## Gallus gallus phosphomevalonate kinase isoform X1 (XP_015153998.2)

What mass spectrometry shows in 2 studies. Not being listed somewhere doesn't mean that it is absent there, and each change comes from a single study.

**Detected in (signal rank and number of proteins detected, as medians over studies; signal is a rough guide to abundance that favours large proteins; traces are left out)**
  upper beak epithelium	rank 820 of 1500 (1 study)
  egg tooth	rank 840 of 1400 (1 study)
  DF-1 cells (Gallus gallus with Infectious bursal disease virus)	rank 1800 of 2900 (1 study)